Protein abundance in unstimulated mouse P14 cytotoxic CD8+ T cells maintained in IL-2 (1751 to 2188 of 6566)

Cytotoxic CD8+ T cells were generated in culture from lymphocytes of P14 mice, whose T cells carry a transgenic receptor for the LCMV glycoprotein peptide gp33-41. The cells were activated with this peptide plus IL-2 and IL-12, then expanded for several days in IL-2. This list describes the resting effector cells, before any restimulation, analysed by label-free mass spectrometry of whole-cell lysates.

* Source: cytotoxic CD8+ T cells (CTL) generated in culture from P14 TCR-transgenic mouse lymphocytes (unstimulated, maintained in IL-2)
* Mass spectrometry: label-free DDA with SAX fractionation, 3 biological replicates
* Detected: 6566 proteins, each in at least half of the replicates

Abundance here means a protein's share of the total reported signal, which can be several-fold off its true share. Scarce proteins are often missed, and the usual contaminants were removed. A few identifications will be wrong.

Ugp2 (UTP--glucose-1-phosphate uridylyltransferase): 51 ppm; Bicd2 (Protein bicaudal D homolog 2): 51 ppm; Ergic1 (Endoplasmic reticulum-Golgi intermediate compartment protein 1): 51 ppm; Clasp1 (CLIP-associating protein 1): 51 ppm; Msra (Mitochondrial peptide methionine sulfoxide reductase): 51 ppm; Ptpn2 (Tyrosine-protein phosphatase non-receptor type 2): 51 ppm; Dhx29 (ATP-dependent RNA helicase DHX29): 51 ppm; Ech1 (Delta(3,5)-Delta(2,4)-dienoyl-CoA isomerase, mitochondrial): 51 ppm; Tbc1d10c (Carabin): 51 ppm; Rbm28 (RNA-binding protein 28): 51 ppm; Gba1 (Lysosomal acid glucosylceramidase): 51 ppm; Pbrm1 (Protein polybromo-1): 51 ppm; Rps29 (Small ribosomal subunit protein uS14): 51 ppm; Stk17b (Serine/threonine-protein kinase 17B): 50 ppm; Ppan (Suppressor of SWI4 1 homolog): 50 ppm; Sec11a (Signal peptidase complex catalytic subunit SEC11A): 50 ppm; Irf4 (Interferon regulatory factor 4): 50 ppm; Ppp4r3a (Serine/threonine-protein phosphatase 4 regulatory subunit 3A): 50 ppm; Tmx3 (Protein disulfide-isomerase TMX3): 50 ppm; Znf207 (BUB3-interacting and GLEBS motif-containing protein ZNF207): 50 ppm.
Htt (Huntingtin): 50 ppm; Arfgap2 (ADP-ribosylation factor GTPase-activating protein 2): 50 ppm; Exosc9 (Exosome complex component RRP45): 50 ppm; Ap3m1 (AP-3 complex subunit mu-1): 50 ppm; Mcts1 (Malignant T-cell-amplified sequence 1): 50 ppm; Akap13 (A-kinase anchor protein 13): 50 ppm; Etfdh (Electron transfer flavoprotein-ubiquinone oxidoreductase, mitochondrial): 50 ppm; Pcmt1 (Protein-L-isoaspartate(D-aspartate) O-methyltransferase): 50 ppm; Bcas2 (Pre-mRNA-splicing factor SPF27): 50 ppm; Cmas (N-acylneuraminate cytidylyltransferase): 50 ppm; Hopx (Homeodomain-only protein): 50 ppm; Naxd (ATP-dependent (S)-NAD(P)H-hydrate dehydratase): 50 ppm; Inppl1 (Phosphatidylinositol 3,4,5-trisphosphate 5-phosphatase 2): 49 ppm, detected in 2 of 3; Prkd2 (Serine/threonine-protein kinase D2): 49 ppm; Skic8 (Superkiller complex protein 8): 49 ppm; Prkaa1 (5'-AMP-activated protein kinase catalytic subunit alpha-1): 49 ppm; Taok3 (Serine/threonine-protein kinase TAO3): 49 ppm; Cdk11b (Cyclin-dependent kinase 11B): 49 ppm; Man2b2 (Epididymis-specific alpha-mannosidase): 49 ppm; Lsm5 (U6 snRNA-associated Sm-like protein LSm5): 49 ppm.
Smarcd1 (SWI/SNF-related matrix-associated actin-dependent regulator of chromatin subfamily D member 1): 49 ppm; Atp6v1c1 (V-type proton ATPase subunit C 1): 49 ppm; Tomm70 (Mitochondrial import receptor subunit TOM70): 49 ppm; Trim25 (E3 ubiquitin/ISG15 ligase TRIM25): 49 ppm; Lrpap1 (Alpha-2-macroglobulin receptor-associated protein): 49 ppm; Sbds (Ribosome maturation protein SBDS): 49 ppm; Itgav (Integrin alpha-V): 49 ppm; Tpx2 (Targeting protein for Xklp2): 49 ppm; Glyr1 (Cytokine-like nuclear factor N-PAC): 49 ppm; Nup54 (Nuclear pore complex protein Nup54): 49 ppm; Tmem214 (Transmembrane protein 214): 49 ppm; Eml4 (Echinoderm microtubule-associated protein-like 4): 49 ppm; Cdk4 (Cyclin-dependent kinase 4): 49 ppm; Sptlc2 (Serine palmitoyltransferase 2): 49 ppm; Add1 (Alpha-adducin): 49 ppm; Denr (Density-regulated protein): 49 ppm; Ep300 (Histone acetyltransferase p300): 49 ppm; Ap2m1 (AP-2 complex subunit mu): 49 ppm; Ncoa5 (Nuclear receptor coactivator 5): 48 ppm; Adk (Adenosine kinase): 48 ppm.
Sin3a (Paired amphipathic helix protein Sin3a): 48 ppm; Ankrd52 (Serine/threonine-protein phosphatase 6 regulatory ankyrin repeat subunit C): 48 ppm; Ubxn1 (UBX domain-containing protein 1): 48 ppm; Eed (Polycomb protein EED): 48 ppm; Exosc8 (Exosome complex component RRP43): 48 ppm; Emd (Emerin): 48 ppm; Opa1 (Dynamin-like GTPase OPA1, mitochondrial): 48 ppm; Atp6v1g1 (V-type proton ATPase subunit G 1): 48 ppm; Ppp3ca (Protein phosphatase 3 catalytic subunit alpha): 48 ppm; Pgrmc1 (Membrane-associated progesterone receptor component 1): 48 ppm; Ddx24 (ATP-dependent RNA helicase DDX24): 48 ppm; Tnfaip8l2 (Tumor necrosis factor alpha-induced protein 8-like protein 2): 48 ppm; Exosc5 (Exosome complex component RRP46): 48 ppm; Tnpo3 (Transportin-3): 48 ppm; Zc3h18 (Zinc finger CCCH domain-containing protein 18): 48 ppm; Akr1c13 (Aldo-keto reductase family 1 member C13): 48 ppm; Ktn1 (Kinectin): 48 ppm; Mix23 (Protein MIX23): 48 ppm; Isg20 (Interferon-stimulated gene 20 kDa protein): 48 ppm; Cc2d1b (Coiled-coil and C2 domain-containing protein 1B): 47 ppm.
Lypla1 (Acyl-protein thioesterase 1): 47 ppm; Purb (Transcriptional regulator protein Pur-beta): 47 ppm; Nop53 (Ribosome biogenesis protein NOP53): 47 ppm; Faf1 (FAS-associated factor 1): 47 ppm; Parp10 (Protein mono-ADP-ribosyltransferase PARP10): 47 ppm; Dcaf13 (DDB1- and CUL4-associated factor 13): 47 ppm; Larp7 (La-related protein 7): 47 ppm; Pak1ip1 (p21-activated protein kinase-interacting protein 1): 47 ppm; Bcl2 (Apoptosis regulator Bcl-2): 47 ppm; Cd2 (T-cell surface antigen CD2): 47 ppm; Eml2 (Echinoderm microtubule-associated protein-like 2): 47 ppm; Cnpy2 (Protein canopy homolog 2): 47 ppm; Agap2 (Arf-GAP with GTPase, ANK repeat and PH domain-containing protein 2): 47 ppm; Atp5me (ATP synthase F(0) complex subunit e, mitochondrial): 47 ppm; Rexo2 (Oligoribonuclease, mitochondrial): 47 ppm; Scamp3 (Secretory carrier-associated membrane protein 3): 47 ppm; Tyms (Thymidylate synthase): 46 ppm; Trmt2a (tRNA (uracil-5-)-methyltransferase homolog A): 46 ppm; Utp6 (U3 small nucleolar RNA-associated protein 6 homolog): 46 ppm; Asah1 (Acid ceramidase): 46 ppm.
Wbp11 (WW domain-binding protein 11): 46 ppm; Wipf1 (WAS/WASL-interacting protein family member 1): 46 ppm; Pml (Protein PML): 46 ppm; Nsdhl (Sterol-4-alpha-carboxylate 3-dehydrogenase, decarboxylating): 46 ppm; Ipo4 (Importin-4): 46 ppm; Plac8 (Placenta-specific gene 8 protein): 46 ppm; Heatr5b (HEAT repeat-containing protein 5B): 46 ppm; Dlst (Dihydrolipoyllysine-residue succinyltransferase component of 2-oxoglutarate dehydrogenase complex, mitochondrial): 46 ppm; Nt5c2 (Cytosolic purine 5'-nucleotidase): 46 ppm; Ociad1 (OCIA domain-containing protein 1): 46 ppm; Anxa4 (Annexin A4): 46 ppm; Atp6v0d1 (V-type proton ATPase subunit d 1): 46 ppm; Iap (IgE-binding protein): 46 ppm; Kdm1a (Lysine-specific histone demethylase 1A): 46 ppm; Nfu1 (NFU1 iron-sulfur cluster scaffold homolog, mitochondrial): 46 ppm; Hmgn2 (Non-histone chromosomal protein HMG-17): 46 ppm; Osbp (Oxysterol-binding protein 1): 46 ppm; Ints3 (Integrator complex subunit 3): 45 ppm; Sec62 (Translocation protein SEC62): 45 ppm; Aarsd1 (Alanyl-tRNA editing protein Aarsd1): 45 ppm.
Uck2 (Uridine-cytidine kinase 2): 45 ppm; Epb41l2 (Band 4.1-like protein 2): 45 ppm; Wdhd1 (WD repeat and HMG-box DNA-binding protein 1): 45 ppm; Drg2 (Developmentally-regulated GTP-binding protein 2): 45 ppm; Tbce (Tubulin-specific chaperone E): 45 ppm; Dhx36 (ATP-dependent DNA/RNA helicase DHX36): 45 ppm; Stim1 (Stromal interaction molecule 1): 45 ppm; Ddx52 (Probable ATP-dependent RNA helicase DDX52): 45 ppm; Cstf3 (Cleavage stimulation factor subunit 3): 45 ppm; Ddx20 (Probable ATP-dependent RNA helicase DDX20): 45 ppm; Atp11b (Phospholipid-transporting ATPase IF): 45 ppm; Skic2 (Superkiller complex protein 2): 44 ppm; Nmd3 (60S ribosomal export protein NMD3): 44 ppm; Vps26b (Vacuolar protein sorting-associated protein 26B): 44 ppm; Arpc5l (Actin-related protein 2/3 complex subunit 5-like protein): 44 ppm; Mt1 (Metallothionein-1): 44 ppm; Ctsa (Lysosomal protective protein): 44 ppm; Cnot9 (CCR4-NOT transcription complex subunit 9): 44 ppm; Dohh (Deoxyhypusine hydroxylase): 44 ppm; Cd247 (T-cell surface glycoprotein CD3 zeta chain): 44 ppm.
Ddi2 (Protein DDI1 homolog 2): 44 ppm; Usp3 (Ubiquitin carboxyl-terminal hydrolase 3): 44 ppm; Wdr44 (WD repeat-containing protein 44): 44 ppm; Krr1 (KRR1 small subunit processome component homolog): 44 ppm; Ppt1 (Palmitoyl-protein thioesterase 1): 44 ppm; Dhodh (Dihydroorotate dehydrogenase (quinone), mitochondrial): 44 ppm; Cep55 (Centrosomal protein of 55 kDa): 44 ppm; Rac1/Rac3 (Ras-related C3 botulinum toxin substrate 1): 44 ppm; Riox2 (Ribosomal oxygenase 2): 44 ppm; Ehmt2 (Histone-lysine N-methyltransferase EHMT2): 44 ppm; Pik3r1 (Phosphatidylinositol 3-kinase regulatory subunit alpha): 44 ppm; Noc4l (Nucleolar complex protein 4 homolog): 44 ppm; Lxn (Latexin): 44 ppm; Ndufv2 (NADH dehydrogenase [ubiquinone] flavoprotein 2, mitochondrial): 44 ppm; Tk1 (Thymidine kinase, cytosolic): 43 ppm; Prpf38a (Pre-mRNA-splicing factor 38A): 43 ppm; Ykt6 (Synaptobrevin homolog YKT6): 43 ppm; Rnf40 (E3 ubiquitin-protein ligase BRE1B): 43 ppm; Tbc1d1 (TBC1 domain family member 1): 43 ppm; Ntan1 (Protein N-terminal asparagine amidohydrolase): 43 ppm.
Ahcyl2 (Putative adenosylhomocysteinase 3): 43 ppm; Klf13 (Krueppel-like factor 13): 43 ppm; Psmd9 (26S proteasome non-ATPase regulatory subunit 9): 43 ppm; Rbm42 (RNA-binding protein 42): 43 ppm; Spr (Sepiapterin reductase): 43 ppm; Kdm3b (Lysine-specific demethylase 3B): 43 ppm; Eif2b3 (Translation initiation factor eIF2B subunit gamma): 43 ppm; Stat4 (Signal transducer and activator of transcription 4): 43 ppm; Gprin3 (G protein-regulated inducer of neurite outgrowth 3): 43 ppm; Dcaf1 (DDB1- and CUL4-associated factor 1): 43 ppm; Esco1 (N-acetyltransferase ESCO1): 43 ppm; Zbp1 (Z-DNA-binding protein 1): 43 ppm; Hpcal1 (Hippocalcin-like protein 1): 43 ppm; Sec24d (SEC24 homolog D, COPII coat complex component): 43 ppm; Trnt1 (CCA tRNA nucleotidyltransferase 1, mitochondrial): 43 ppm; Nup188 (Nucleoporin NUP188): 43 ppm; Rnf114 (E3 ubiquitin-protein ligase RNF114): 43 ppm; Clpx (ATP-dependent clpX-like chaperone, mitochondrial): 43 ppm; Setd3 (Actin-histidine N-methyltransferase): 43 ppm; RtcA (RNA 3'-terminal phosphate cyclase): 42 ppm.
Map2k2 (Dual specificity mitogen-activated protein kinase kinase 2): 42 ppm; Timm8b (Mitochondrial import inner membrane translocase subunit Tim8 B): 42 ppm; Plekho2 (Pleckstrin homology domain-containing family O member 2): 42 ppm; Rfc1 (Replication factor C subunit 1): 42 ppm; Eefsec (Selenocysteine-specific elongation factor): 42 ppm; Snrpf (Small nuclear ribonucleoprotein F): 42 ppm; Fam114a2 (Protein FAM114A2): 42 ppm; Fkbp15 (FK506-binding protein 15): 42 ppm; Pdcd10 (Programmed cell death protein 10): 42 ppm; Pdcd4 (Programmed cell death protein 4): 42 ppm; Adam8 (Disintegrin and metalloproteinase domain-containing protein 8): 42 ppm; Myh3 (Myosin-3): 42 ppm; Creb1 (Cyclic AMP-responsive element-binding protein 1): 42 ppm; Rnaset2b/Rnaset2a (Ribonuclease T2-B): 42 ppm; Cops6 (COP9 signalosome complex subunit 6): 42 ppm; Bysl (Bystin): 42 ppm; Dpf2 (Zinc finger protein ubi-d4): 42 ppm; Cops5 (COP9 signalosome complex subunit 5): 42 ppm; Stx8 (Syntaxin-8): 42 ppm; Fndc3a (Fibronectin type-III domain-containing protein 3A): 42 ppm.
Mapkapk2 (MAP kinase-activated protein kinase 2): 42 ppm; Atp6v1e1 (V-type proton ATPase subunit E 1): 42 ppm; Edc3 (Enhancer of mRNA-decapping protein 3): 42 ppm; Hip1r (Huntingtin-interacting protein 1-related protein): 42 ppm; Ndufb7 (NADH dehydrogenase [ubiquinone] 1 beta subcomplex subunit 7): 42 ppm; Itm2b (Integral membrane protein 2B): 42 ppm; Hnrnph3 (Heterogeneous nuclear ribonucleoprotein H3): 42 ppm; Cpox (Oxygen-dependent coproporphyrinogen-III oxidase, mitochondrial): 41 ppm; Nudcd2 (NudC domain-containing protein 2): 41 ppm; Cip2a (Protein CIP2A): 41 ppm; Ptrh2 (Peptidyl-tRNA hydrolase 2, mitochondrial): 41 ppm; Amdhd2 (N-acetylglucosamine-6-phosphate deacetylase): 41 ppm; Twf1 (Twinfilin-1): 41 ppm; Gsk3a (Glycogen synthase kinase-3 alpha): 41 ppm; Brd4 (Bromodomain-containing protein 4): 41 ppm; Rtn4 (Reticulon-4): 41 ppm; Ncor1 (Nuclear receptor corepressor 1): 41 ppm; Rrp7a (Ribosomal RNA-processing protein 7 homolog A): 41 ppm; Ankle2 (Ankyrin repeat and LEM domain-containing protein 2): 41 ppm; Pigs (GPI-anchor transamidase component PIGS): 41 ppm.
Poldip2 (Polymerase delta-interacting protein 2): 41 ppm; Nelfb (Negative elongation factor B): 41 ppm; Ciao1 (Probable cytosolic iron-sulfur protein assembly protein CIAO1): 41 ppm; Rnps1 (RNA-binding protein with serine-rich domain 1): 41 ppm; Atad2 (ATPase family AAA domain-containing protein 2): 41 ppm; Dpp9 (Dipeptidyl peptidase 9): 41 ppm; Fam177a1 (Protein FAM177A1): 41 ppm; Ndufa5 (NADH dehydrogenase [ubiquinone] 1 alpha subcomplex subunit 5): 41 ppm; Mapk3 (Mitogen-activated protein kinase 3): 41 ppm; Sptlc1 (Serine palmitoyltransferase 1): 40 ppm; Cbr1 (Carbonyl reductase [NADPH] 1): 40 ppm; Morf4l1 (Mortality factor 4-like protein 1): 40 ppm; Dhx38 (Pre-mRNA-splicing factor ATP-dependent RNA helicase PRP16): 40 ppm; Dhrs1 (Dehydrogenase/reductase SDR family member 1): 40 ppm; Mms19 (MMS19 nucleotide excision repair protein homolog): 40 ppm; Eomes (Eomesodermin homolog): 40 ppm; Map2k4 (Dual specificity mitogen-activated protein kinase kinase 4): 40 ppm; Chaf1a (Chromatin assembly factor 1 subunit A): 40 ppm; Trim16 (Tripartite motif-containing protein 16): 40 ppm; Skic3 (Superkiller complex protein 3): 40 ppm.
Ak3 (GTP:AMP phosphotransferase AK3, mitochondrial): 40 ppm; Rpl29 (Large ribosomal subunit protein eL29): 40 ppm; Ctnnbl1 (Beta-catenin-like protein 1): 40 ppm; Ufc1 (Ubiquitin-fold modifier-conjugating enzyme 1): 40 ppm; Hspbp1 (Hsp70-binding protein 1): 40 ppm; Nop14 (Nucleolar protein 14): 40 ppm; Utp11 (Probable U3 small nucleolar RNA-associated protein 11): 40 ppm; Acbd3 (Golgi resident protein GCP60): 40 ppm; Klc1 (Kinesin light chain 1): 40 ppm; Ubqln2 (Ubiquilin-2): 40 ppm; Isoc2a (Isochorismatase domain-containing protein 2A): 40 ppm; Gfus (GDP-L-fucose synthase): 40 ppm; Klhdc4 (Kelch domain-containing protein 4): 40 ppm; Pus7 (Pseudouridylate synthase 7 homolog): 40 ppm; Tmed2 (Transmembrane emp24 domain-containing protein 2): 40 ppm; Dnajc11 (DnaJ homolog subfamily C member 11): 40 ppm; Pgp (Glycerol-3-phosphate phosphatase): 40 ppm; Rbm27 (RNA-binding protein 27): 40 ppm; Mndal (Myeloid cell nuclear differentiation antigen-like protein): 40 ppm; Ncor2 (Nuclear receptor corepressor 2): 40 ppm.
Bcr (Breakpoint cluster region protein): 40 ppm; Lrch3 (DISP complex protein LRCH3): 40 ppm; Sh3bgrl (Adapter Sh3bgrl): 40 ppm; Dpm1 (Dolichol-phosphate mannosyltransferase subunit 1): 40 ppm; Ap3d1 (AP-3 complex subunit delta-1): 40 ppm; Mta3 (Metastasis-associated protein MTA3): 40 ppm; Ncapd3 (Condensin-2 complex subunit D3): 40 ppm; Lgals9 (Galectin-9): 40 ppm; Wdr82 (WD repeat-containing protein 82): 39 ppm; Hpf1 (Histone PARylation factor 1): 39 ppm; Slc25a11 (Mitochondrial 2-oxoglutarate/malate carrier protein): 39 ppm; Scarb2 (Lysosome membrane protein 2): 39 ppm; Xpo7 (Exportin-7): 39 ppm; Rpl7l1 (Large ribosomal subunit protein uL30-like 1): 39 ppm; Cfdp1 (Craniofacial development protein 1): 39 ppm; Lamtor3 (Ragulator complex protein LAMTOR3): 39 ppm; Znf638 (Zinc finger protein 638): 39 ppm; Pelp1 (Proline-, glutamic acid- and leucine-rich protein 1): 39 ppm; Uchl1 (Ubiquitin carboxyl-terminal hydrolase isozyme L1): 39 ppm; Asrgl1 (Isoaspartyl peptidase/L-asparaginase): 39 ppm.
Rabep2 (Rab GTPase-binding effector protein 2): 39 ppm; Ppil1 (Peptidyl-prolyl cis-trans isomerase-like 1): 39 ppm; Apmap (Adipocyte plasma membrane-associated protein): 39 ppm; Usp24 (Ubiquitin carboxyl-terminal hydrolase 24): 39 ppm; Agk (Acylglycerol kinase, mitochondrial): 39 ppm; Ubl4a (Ubiquitin-like protein 4A): 39 ppm; Spag9 (C-Jun-amino-terminal kinase-interacting protein 4): 39 ppm; Pck2 (Phosphoenolpyruvate carboxykinase [GTP], mitochondrial): 39 ppm; Gtf2b (Transcription initiation factor IIB): 39 ppm; Acad9 (Complex I assembly factor ACAD9, mitochondrial): 39 ppm; Xrn1 (5'-3' exoribonuclease 1): 39 ppm; Pdxdc1 (Pyridoxal-dependent decarboxylase domain-containing protein 1): 39 ppm; Czib (CXXC motif containing zinc binding protein): 39 ppm; Fmr1 (Fragile X messenger ribonucleoprotein 1): 39 ppm; Sh3pxd2a (SH3 and PX domain-containing protein 2A): 39 ppm; Urb1 (Nucleolar pre-ribosomal-associated protein 1): 39 ppm; Golm1 (Golgi membrane protein 1): 38 ppm; Dimt1 (Dimethyladenosine transferase): 38 ppm; Nptn (Neuroplastin): 38 ppm; Wdr6 (tRNA (34-2'-O)-methyltransferase regulator WDR6): 38 ppm.
Pwp2 (Periodic tryptophan protein 2 homolog): 38 ppm; Eea1 (Early endosome antigen 1): 38 ppm; Dnph1 (5-hydroxymethyl-dUMP N-hydrolase): 38 ppm; Eif2b2 (Translation initiation factor eIF2B subunit beta): 38 ppm; Gigyf2 (GRB10-interacting GYF protein 2): 38 ppm; Herc4 (Probable E3 ubiquitin-protein ligase HERC4): 38 ppm; Mia2 (Melanoma inhibitory activity protein 2): 38 ppm; Naa25 (N-alpha-acetyltransferase 25, NatB auxiliary subunit): 38 ppm; Plekha2 (Pleckstrin homology domain-containing family A member 2): 38 ppm; Armc6 (Armadillo repeat-containing protein 6): 38 ppm; Tigar (Fructose-2,6-bisphosphatase TIGAR): 38 ppm; Morc3 (MORC family CW-type zinc finger protein 3): 38 ppm; Ifngr1 (Interferon gamma receptor 1): 38 ppm; Fam193a (Protein FAM193A): 38 ppm; Scp2 (Sterol carrier protein 2): 38 ppm; Tmem165 (Putative divalent cation/proton antiporter TMEM165): 38 ppm; Ermp1 (Endoplasmic reticulum metallopeptidase 1): 38 ppm; Rrp1 (Ribosomal RNA processing protein 1 homolog A): 37 ppm; Pafah1b3 (Platelet-activating factor acetylhydrolase IB subunit alpha1): 37 ppm; Eme1 (Structure-specific endonuclease subunit EME1): 37 ppm.
Sec63 (Translocation protein SEC63 homolog): 37 ppm; Enah (Protein enabled homolog): 37 ppm; Cggbp1 (CGG triplet repeat-binding protein 1): 37 ppm; Fgl2 (Fibroleukin): 37 ppm; Ash2l (Set1/Ash2 histone methyltransferase complex subunit ASH2): 37 ppm; Ppil4 (Peptidyl-prolyl cis-trans isomerase-like 4): 37 ppm; Fryl (FRY like transcription coactivator): 37 ppm; Ezh2 (Histone-lysine N-methyltransferase EZH2): 37 ppm; Rasa3 (Ras GTPase-activating protein 3): 37 ppm; Sh3gl1 (Endophilin-A2): 37 ppm; Zc3h4 (Zinc finger CCCH domain-containing protein 4): 37 ppm; Lrba (Lipopolysaccharide-responsive and beige-like anchor protein): 37 ppm; Tpd52 (Tumor protein D52): 37 ppm; Bcl2l13 (Bcl-2-like protein 13): 37 ppm; Hbs1l (HBS1-like protein): 37 ppm; Suz12 (Polycomb protein Suz12): 37 ppm; Polr2e (DNA-directed RNA polymerases I, II, and III subunit RPABC1): 37 ppm; Nup35 (Nucleoporin NUP35): 37 ppm; Vamp8 (Vesicle-associated membrane protein 8): 37 ppm; Srgap2 (SLIT-ROBO Rho GTPase-activating protein 2): 37 ppm.
Ndufb4 (NADH dehydrogenase [ubiquinone] 1 beta subcomplex subunit 4): 37 ppm; Eef1e1 (Eukaryotic translation elongation factor 1 epsilon-1): 37 ppm; Plpbp (Pyridoxal phosphate homeostasis protein): 37 ppm; Helz2 (3'-5' exoribonuclease HELZ2): 37 ppm; Nup85 (Nuclear pore complex protein Nup85): 37 ppm; Golgb1 (Golgin B1): 37 ppm; Dennd4c (DENN domain-containing protein 4C): 37 ppm; Cert1 (Ceramide transfer protein): 37 ppm; Cblb (E3 ubiquitin-protein ligase CBL-B): 37 ppm; Xdh (Xanthine dehydrogenase/oxidase): 36 ppm; Sh2d2a (SH2 domain-containing protein 2A): 36 ppm; Ppp3r1 (Calcineurin subunit B type 1): 36 ppm; Cuta (Protein CutA): 36 ppm; Psd4 (PH and SEC7 domain-containing protein 4): 36 ppm; Efhd2 (EF-hand domain-containing protein D2): 36 ppm; Pcyt2 (Ethanolamine-phosphate cytidylyltransferase): 36 ppm; Mrps7 (Small ribosomal subunit protein uS7m): 36 ppm; Gzme (Granzyme E): 36 ppm; Srek1 (Splicing regulatory glutamine/lysine-rich protein 1): 36 ppm; Larp4b (La-related protein 4B): 36 ppm.
Shcbp1 (SHC SH2 domain-binding protein 1): 36 ppm; Tiprl (TIP41-like protein): 36 ppm; Arl6ip5 (PRA1 family protein 3): 36 ppm; Dpp4 (Dipeptidyl peptidase 4): 36 ppm; Mia3 (Transport and Golgi organization protein 1 homolog): 36 ppm; Las1l (Ribosomal biogenesis protein LAS1L): 36 ppm; Incenp (Inner centromere protein): 36 ppm; Xrcc6 (X-ray repair cross-complementing protein 6): 36 ppm; Stat6 (Signal transducer and transcription activator 6): 36 ppm; Tfg (TFG protein): 36 ppm; Golga3 (Golgin subfamily A member 3): 36 ppm; Crocc (Rootletin): 36 ppm; Otud4 (OTU domain-containing protein 4): 36 ppm; Cmtr1 (Cap-specific mRNA (nucleoside-2'-O-)-methyltransferase 1): 36 ppm; Arl3 (ADP-ribosylation factor-like protein 3): 36 ppm; Naxe (NAD(P)H-hydrate epimerase): 36 ppm; Keap1 (Kelch-like ECH-associated protein 1): 36 ppm; Abi1 (Abl interactor 1): 36 ppm; Mecr (Enoyl-[acyl-carrier-protein] reductase, mitochondrial): 36 ppm; Fbll1 (RNA 2'-O-methyltransferase FBLL1): 36 ppm.
Hnrnph2 (Heterogeneous nuclear ribonucleoprotein H2): 36 ppm; Epb41 (Protein 4.1): 36 ppm; Lzic (Protein LZIC): 36 ppm; Zfr (Zinc finger RNA-binding protein): 36 ppm; Rap2c/Rap2a (Ras-related protein Rap-2c): 36 ppm; Nt5c3a (Cytosolic 5'-nucleotidase 3A): 36 ppm; Gmip (GEM-interacting protein): 35 ppm; Gne (Bifunctional UDP-N-acetylglucosamine 2-epimerase/N-acetylmannosamine kinase): 35 ppm; Ccdc12 (Coiled-coil domain-containing protein 12): 35 ppm; Creld2 (Protein disulfide isomerase Creld2): 35 ppm; Lsm3 (U6 snRNA-associated Sm-like protein LSm3): 35 ppm; Asap1 (Arf-GAP with SH3 domain, ANK repeat and PH domain-containing protein 1): 35 ppm; Mrpl15 (Large ribosomal subunit protein uL15m): 35 ppm; Cul2 (Cullin-2): 35 ppm; Uqcrh (Cytochrome b-c1 complex subunit 6, mitochondrial): 35 ppm; Prim1 (DNA primase small subunit): 35 ppm; Unc119b (Protein unc-119 homolog B): 35 ppm; Irf2bpl (Probable E3 ubiquitin-protein ligase IRF2BPL): 35 ppm; Zmpste24 (CAAX prenyl protease 1 homolog): 35 ppm; Sfxn3 (Sideroflexin-3): 35 ppm.
Gimap3 (GTPase IMAP family member 3): 35 ppm; Mrpl39 (Large ribosomal subunit protein mL39): 35 ppm; Emc8 (ER membrane protein complex subunit 8): 35 ppm; Thoc6 (THO complex subunit 6 homolog): 35 ppm; Pelo (Protein pelota homolog): 35 ppm; Babam2 (BRISC and BRCA1-A complex member 2): 35 ppm; Ciao2b (Cytosolic iron-sulfur assembly component 2B): 35 ppm; Slc4a1ap (Solute carrier family 4 (anion exchanger), member 1, adaptor protein): 35 ppm; Stx12 (Syntaxin-12): 35 ppm; Mrps23 (Small ribosomal subunit protein mS23): 35 ppm; Mpp1 (55 kDa erythrocyte membrane protein): 35 ppm; Ly6c2 (Lymphocyte antigen 6C2): 35 ppm; Helb (DNA helicase B): 35 ppm; Mavs (Mitochondrial antiviral-signaling protein): 35 ppm; Noc2l (Nucleolar complex protein 2 homolog): 35 ppm; Hirip3 (HIRA-interacting protein 3): 35 ppm; Cep152 (Centrosomal protein of 152 kDa): 35 ppm; Pus1 (Pseudouridylate synthase 1 homolog): 35 ppm; Osgep (tRNA N6-adenosine threonylcarbamoyltransferase): 35 ppm; Mrps27 (Small ribosomal subunit protein mS27): 34 ppm.
Hexb (Beta-hexosaminidase subunit beta): 34 ppm; Card11 (Caspase recruitment domain-containing protein 11): 34 ppm; Hdhd2 (Haloacid dehalogenase-like hydrolase domain-containing protein 2): 34 ppm; Mark2 (Serine/threonine-protein kinase MARK2): 34 ppm; Nol10 (Nucleolar protein 10): 34 ppm; Wdr74 (WD repeat-containing protein 74): 34 ppm; Crnkl1 (Crooked neck-like protein 1): 34 ppm; Snx9 (Sorting nexin-9): 34 ppm; Echs1 (Enoyl-CoA hydratase, mitochondrial): 34 ppm; Hsdl2 (Hydroxysteroid dehydrogenase-like protein 2): 34 ppm; Cebpz (CCAAT/enhancer-binding protein zeta): 34 ppm; Cisd1 (CDGSH iron-sulfur domain-containing protein 1): 34 ppm; Afg2a (ATPase family gene 2 protein homolog A): 34 ppm; Cops7a (COP9 signalosome complex subunit 7a): 34 ppm; Preb (Guanine nucleotide-exchange factor SEC12): 34 ppm; Gopc (Golgi-associated PDZ and coiled-coil motif-containing protein): 34 ppm; Gga1 (ADP-ribosylation factor-binding protein GGA1): 34 ppm; Cdc73 (Parafibromin): 34 ppm.